## Thrombospondin type-1 domain-containing protein 4 (THSD4), Homo sapiens [Q6ZMP0]

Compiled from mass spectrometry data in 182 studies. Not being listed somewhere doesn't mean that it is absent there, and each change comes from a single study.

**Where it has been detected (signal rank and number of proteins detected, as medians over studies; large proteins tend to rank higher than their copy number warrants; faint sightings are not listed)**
- uterine fluid	rank 170 of 2400 (1 study)
- lens capsule	rank 150 of 680 (2 studies, 120 to 170)
- sweat	rank 200 of 920 (2 studies, 200 to 210)
- meningioma	rank 300 of 1100 (3 studies, 190 to 440)
- meninges	rank 540 of 3100 (1 study)
- carotid atherosclerotic plaque	rank 780 of 4400 (1 study)
- A549-hACE2 cells	rank 1100 of 6700 (1 study)
- MRC-5 cells	rank 840 of 3600 (2 studies, 370 to 1300)
- A549-hACE2 cells (Homo sapiens with Severe acute respiratory syndrome coronavirus 2)	rank 1200 of 6700 (1 study)
- aqueous humor	rank 570 of 1500 (2 studies, 530 to 600)
- kidney tubules	rank 1100 of 5000 (1 study)
- amnion	rank 690 of 2100 (1 study)
- iPSC-derived astrocytes	rank 1300 of 6900 (2 studies, 400 to 2200)
- blood outgrowth endothelial cells	rank 1500 of 8300 (1 study)
- valve interstitial cells	rank 1500 of 7600 (1 study)
- tumor	rank 1300 of 6200 (1 study)
- thoracic aorta	rank 1500 of 6800 (1 study)
- BT40 cells	rank 1200 of 4600 (1 study)
- mesenchymal stem cells	rank 1400 of 6300 (1 study)
- midbrain organoids	rank 1500 of 6300 (1 study)
- interventricular septum	rank 1400 of 5400 (1 study)
- gastric tumor stroma	rank 750 of 1500 (1 study)
- cardiac organoids	rank 1400 of 5200 (2 studies, 1300 to 1400)
- kidney tubulointerstitium	rank 1600 of 6800 (1 study)
- urothelial cells (Homo sapiens with BK polyomavirus)	rank 1700 of 7500 (1 study)
- urothelial cells	rank 1700 of 7500 (1 study)
- cerebrospinal fluid	rank 680 of 1200 (2 studies, 340 to 1000)
- heart	rank 1300 of 4200 (3 studies, 1100 to 1300)
- left ventricle myocardium	rank 1000 of 2800 (1 study)
- pancreatic tumor	rank 1700 of 7600 (3 studies, 1300 to 2100)
- endometrium	rank 1300 of 4000 (1 study)
- right atrial appendage	rank 1300 of 3900 (1 study)
- foreskin fibroblasts	rank 1800 of 7200 (1 study)
- MRC-5 cells (Homo sapiens with Simian adenovirus Y25 with Severe acute respiratory syndrome coronavirus 2)	rank 1600 of 5900 (1 study)
- pancreatic tumor stroma	rank 930 of 1900 (1 study)
- pancreatic neuroendocrine neoplasm	rank 1900 of 7000 (1 study)
- iPSC-derived midbrain progenitor cells	rank 1900 of 6700 (1 study)
- cardiac endothelial cells	rank 2200 of 8400 (1 study)
- lung endothelial cells	rank 2200 of 8500 (1 study)
- lentoid bodies	rank 2300 of 8700 (1 study)
- sperm	rank 1800 of 5000 (4 studies, 1500 to 3400)
- skin fibroblasts	rank 2000 of 6500 (2 studies, 940 to 3100)
- iPSC-derived cardioids	rank 1700 of 4600 (1 study)
- DKFZ-BT40 cells	rank 1900 of 5600 (1 study)
- HCA2 fibroblasts	rank 1100 of 2000 (1 study)
- prostate	rank 1300 of 2500 (1 study)
- heart left ventricle	rank 2200 of 6800 (2 studies)
- ovarian carcinoma	rank 1800 of 4400 (1 study)
- fibroblastic foci	rank 1400 of 2700 (1 study)
- pancreatic stroma	rank 2100 of 5300 (1 study)
- brown adipocytes	rank 1600 of 3100 (1 study)
- kidney endothelial cells	rank 2600 of 8500 (1 study)
- aortic endothelial cells	rank 2700 of 8600 (1 study)
- HFFF2 cells	rank 2400 of 6700 (1 study)
- liver endothelial cells	rank 2700 of 8400 (1 study)
- anterior lens capsule	rank 2200 of 5500 (1 study)
- adrenal gland	rank 2500 of 6900 (2 studies, 2500 to 2600)
- skeletal muscle	rank 2200 of 5100 (1 study)
- HFFF-TERT fibroblasts (Homo sapiens with Human betaherpesvirus 5)	rank 2600 of 7000 (2 studies, 1900 to 3300)
- colon	rank 2100 of 4800 (3 studies, 1100 to 4000)
- kidney	rank 2000 of 4200 (4 studies, 1300 to 2300)
- endothelial cells	rank 2100 of 4300 (1 study)
- bile duct	rank 2200 of 4600 (1 study)
- left ventricle	rank 2300 of 5000 (5 studies, 2000 to 2700)
- olfactory mucosa	rank 1800 of 3300 (1 study)
- brain endothelial cells	rank 3000 of 8500 (1 study)
- occipital artery	rank 2100 of 4200 (1 study)
- A549 cells (Homo sapiens with Simian adenovirus Y25 with Severe acute respiratory syndrome coronavirus 2)	rank 2600 of 6400 (1 study)
- endothelial colony forming cells	rank 3000 of 8300 (1 study)
- fibroblasts	rank 2800 of 6800 (1 study)
- femoral artery	rank 2100 of 3600 (1 study)
- thyroid gland	rank 2200 of 4100 (2 studies, 1800 to 2600)
- renal proximal tubular epithelial cells	rank 3000 of 7500 (1 study)
- colorectal tumor	rank 3500 of 10000 (1 study)
- aortic valve	rank 2200 of 3800 (1 study)
- ARPE-19 cells	rank 3200 of 8300 (1 study)
- SCC13 cells	rank 2400 of 4400 (1 study)
- pleura	rank 2700 of 5500 (1 study)
- nasal mucosa	rank 2300 of 4000 (1 study)
- myocardium	rank 1900 of 2800 (1 study)
- MDA-MB-231 cells	rank 3200 of 7900 (2 studies, 2600 to 3900)
- exocrine pancreas parenchyma	rank 2800 of 5900 (1 study)
- esophagus	rank 2800 of 5800 (3 studies, 2200 to 3200)
- skin	rank 2700 of 5400 (1 study)
- soleus muscle	rank 2800 of 5800 (1 study)
- A549 cells	rank 3200 of 7300 (7 studies, 2600 to 6500)
- mesangial cells	rank 3100 of 6800 (1 study)
- temporal artery	rank 2500 of 4200 (1 study)
- renal proximal tubular epithelial cells (Homo sapiens with BK polyomavirus)	rank 3300 of 7500 (1 study)
- HFFF-TERT fibroblasts (Homo sapiens with human cytomegalovirus)	rank 3300 of 7300 (1 study)
- right atrium	rank 2800 of 5200 (2 studies, 2800 to 2900)
- breast	rank 3300 of 6600 (2 studies, 3000 to 3600)
- breast tumor	rank 2900 of 4900 (3 studies, 1500 to 4100)
- lung	rank 3900 of 8800 (3 studies, 3800 to 5600)
- head and neck squamous cell carcinoma tumor	rank 4200 of 9200 (1 study)
- fibroblasts (Homo sapiens with Human betaherpesvirus 5)	rank 3700 of 6900 (1 study)
- ovarian tumor	rank 3800 of 7300 (3 studies, 2500 to 6000)
- left atrium	rank 3300 of 5300 (1 study)
- HUVEC	rank 4400 of 8500 (3 studies, 2600 to 4400)
- liver metastasis	rank 4100 of 7000 (1 study)
- N/TERT-1 keratinocytes	rank 4100 of 6900 (1 study)
- SH-SY5Y cells	rank 4500 of 8000 (2 studies)
- prostate cancer organoids	rank 4300 of 7100 (1 study)
- NCI-H2030 cells	rank 4000 of 6200 (1 study)
- pancreas	rank 4100 of 6200 (1 study)
- DKFZ-BT66 cells	rank 4000 of 5700 (1 study)
- placenta barrier model	rank 4500 of 7000 (1 study)
- dermal microvascular endothelial cells	rank 4400 of 6500 (1 study)
- metastatic pancreatic ductal adenocarcinoma tumor	rank 4600 of 7000 (1 study)
- IMR-90 cells	rank 5000 of 7500 (1 study)
- HCT116 cells	rank 4900 of 7400 (1 study)
- embryoid bodies	rank 6200 of 9000 (1 study)
- embryonic stem cells	rank 6300 of 9000 (1 study)

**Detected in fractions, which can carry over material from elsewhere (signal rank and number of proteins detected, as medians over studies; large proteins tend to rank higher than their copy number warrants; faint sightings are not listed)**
- RPE-1 cells, cell-derived extracellular matrix	rank 20 of 1200 (1 study)
- lung fibroblasts, extracellular matrix	rank 27 of 850 (1 study)
- T24 cells, extracellular matrix	rank 36 of 880 (1 study)
- iPSC-derived cardiac fibroblast matrix, decellularized extracellular matrix	rank 180 of 5700 (1 study)
- dermal fibroblasts, extracellular matrix	rank 120 of 1400 (1 study)
- HUVEC, extracellular matrix deposit	rank 240 of 1700 (1 study)
- MCF-7 cells, extracellular vesicles	rank 280 of 2100 (1 study)
- UM-UC-3 cells, extracellular matrix	rank 160 of 650 (1 study)
- trophectoderm stem cells, cell surface	rank 250 of 1000 (1 study)
- cerebrospinal fluid, extracellular vesicles	rank 330 of 1300 (1 study)
- breast fibroblasts, extracellular vesicles	rank 400 of 1900 (1 study)
- keratinocytes, integrin adhesion complexes	rank 380 of 1500 (1 study)
- brain microvascular endothelial cells, extracellular vesicles	rank 450 of 1500 (1 study)
- colorectal cancer organoids, culture medium	rank 730 of 3700 (1 study)
- COLO 205 cells, extracellular vesicles	rank 580 of 2100 (1 study)
- engineered vascular tissue, ECM-enriched extract (guanidine)	rank 1300 of 7800 (1 study)

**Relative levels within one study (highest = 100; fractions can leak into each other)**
- pleura cancer cell lines 100, thyroid cancer cells 69, upper aerodigestive tract cancer cell lines 19, autonomic ganglia cancer cell lines 17, down to haematopoietic and lymphoid cancer cell lines 4
- LCC2 cells 100, BT-549 cells 40, MCF7 cells 36, HCC1954 cells 35, down to HCC1187 cells 24
- foreskin fibroblasts 100, induced pluripotent stem cells 7, embryoid bodies 5
- foreskin fibroblasts 100, embryoid bodies 47, embryonic stem cells 41
- cancer-associated fibroblasts culture medium 100, lung cancer cell lines culture medium 84, colorectal cancer cell lines culture medium 66, pancreatic cancer cell lines culture medium 42
- NCI-H1437 cells culture medium 100, NCI-H23 cells culture medium 42, NCI-H1975 cells culture medium 23
- gastric tumor stroma 100, gastric tumor tissue immune cells 27
- fractions of MDA-MB-231 cells: small extracellular vesicles 100, large extracellular vesicles 20, motile vesicles 11, blebbisomes 10

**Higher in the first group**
- human 1BR3-hTERT immortalized fibroblasts; 6 Gy irradiation (48 h) vs untreated, in PBRM1 knockout cells: 2.7-fold (n=2)
- differentiated polarized monolayers of human ARPE-19 cells; LPS (24 h) vs untreated: 1.4-fold (n=3)
- human ASC/TERT1 adipose-derived mesenchymal stem cells carrying an empty vector; osteogenic induction for 14 days vs growth medium (day 0), mock control cells: 5.4-fold (n=3)
- secreted proteins in conditioned medium of cultured human cells; STM METTL3 inhibitor vs DMSO: 1.7-fold (n=4)
- culture medium of human HaCaT keratinocytes; V8 protease (24 h) vs vehicle control: 4.2-fold (n=5)
- human HepG2 cells; simvastatin (25 µM, 48 h) vs vehicle control: quantified only in simvastatin (n=3, technical repeats)
- human Huh7 cells; 10 µM DUBTAC A1 (48 h) vs DMSO: 1.7-fold (n=3)
- human hiPSC-derived Ngn2-induced neurons vs human hiPSCs; Ngn2-induced neurons (18 days) vs hiPSCs: 7.9-fold (n=2)
- human iPSC-derived cardiomyocytes; day 60 vs day 5 of maturation, wild type: 8.8-fold (n=3)
- human induced pluripotent stem cells differentiated into keratinocytes in culture; day 17 of differentiation vs day 0: quantified only in Day 17 (n=5)
- kidney organoids differentiated from human induced pluripotent stem cells; day 34 vs day 22 of differentiation: 30-fold (n=3)
- formalin-fixed paraffin-embedded liver tissue from patients with hepatocellular carcinoma; lymphocyte-rich hepatocellular carcinoma vs adjacent normal tissue: 2-fold (n=13)
- human PC3 cells; compound T (48 h) vs DMSO: 1.9-fold (n=3)
- in vitro differentiated human SGBS adipocytes; 10 µM TBBPA vs DMSO (8 days): 1.6-fold (n=4)
- human SK-HEP-1 hepatocellular carcinoma cells; 3D culture vs 2D culture: 5.6-fold (n=4)
- human WI-38 fibroblast cells; aging vs control: 5.3-fold

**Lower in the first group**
- adrenal gland tissue from children; adrenocortical tumour vs normal adrenal tissue: 1.7-fold (n=32)
- extracellular vesicles isolated from human amniotic fluid; term vs second trimester gestation: 3.4-fold (n=6)
- primary normal human bronchial epithelial cells (NHBE) grown in culture; DZNep vs vehicle, mock-infected: quantified only in mock vehicle (n=6)
- embryoid bodies differentiated from human hi12 iPSCs vs human hi12 induced pluripotent stem cells; embryoid bodies vs iPSCs: 1.5-fold (n=3)
- human HFF-1 foreskin fibroblasts; HCMV infection (72 h) vs mock, in wild-type cells: 2.2-fold (n=4)
- human induced pluripotent stem cells 201B7 vs human dermal fibroblasts HDF1388 in culture; iPSC 201B7 vs parental dermal fibroblasts: quantified only in Fibroblasts (n=3)
- infrarenal abdominal aorta tissue from human adults; aneurysm tissue without thrombus vs control aorta: 2.5-fold (n=5)
- fresh-frozen tumour tissue from patients with liver or bile duct cancers; hepatocellular carcinoma vs intrahepatic cholangiocarcinoma on normal liver: 3.8-fold (n=6)
- conditioned medium of human LX-2 hepatic stellate cell line; TGF-β1 vs untreated: 1.6-fold (n=4)
- human MCF7 breast cancer cells; tamoxifen-resistant (TAMR) vs parental, both serum-starved and unstimulated: quantified only in parental 0 min (n=3)
- human MRC-5 lung fibroblast cells; baicalein vs control, both stimulated with TGF-β1: 2.4-fold (n=3)
- human high-grade serous ovarian cancer cells; MEK inhibitor (72 h) vs DMSO: quantified only in DMSO (n=3)
- intact dorsal forebrain-enriched telencephalic organoids grown from human H9 embryonic stem cells; day 90 vs day 60: 1.3-fold (n=3)
- tissue-engineered human veins; reconditioning with whole blood vs decellularized: 1.6-fold (n=15)

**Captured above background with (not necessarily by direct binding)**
- antibody pull-downs from live cultured human cells; 2E7 antibody pull-down vs control IgG pull-down, both with in situ crosslinking: quantified only in 2E7 crosslinked (n=2)
- engineered vascular tissues (fibrin-based 3D hydrogels) from primary human aortic smooth muscle cells, deglycosylated; guanidine-extracted ECM-enriched fraction vs tissue lysis buffer soluble fraction: 7-fold (n=7)
- streptavidin pull-downs of biotinylated proteins from human MRC-5/hTERT lung fibroblasts expressing TurboID fusions; IFNAR1-TurboID vs Lyn11-GFP-TurboID, both with IFN-α2 for 20 min: 8.6-fold (n=3)
- streptavidin pull-downs of biotinylated proteins from human MRC-5/hTERT lung fibroblasts expressing TurboID fusions; STAT1-TurboID vs TurboID-GFP, both with IFN-α2 for 20 min: quantified only in STAT1 20 min (n=3)

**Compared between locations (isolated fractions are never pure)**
- Homo sapiens A549 cells; late vs early endosomes, infected without amphotericin B: 2-fold lower (n=3)
- Homo sapiens culture medium; CAF secretome vs colorectal cancer cell secretome: 1.5-fold higher (n=9)
- Homo sapiens; fibroblasts vs iPSCs: 14-fold higher (n=3)
- Homo sapiens; foreskin fibroblasts vs H9 embryonic stem cells: 2.4-fold higher (n=3)
- extracellular vesicles from human MDA-MB-231 breast cancer cells; MoVes vs small EVs: 9-fold lower (n=3)
- Homo sapiens; stroma vs tumor epithelium: 6.8-fold higher (n=15)
- Homo sapiens; subacromial bursa vs supraspinatus tendon: 2.2-fold lower (n=7)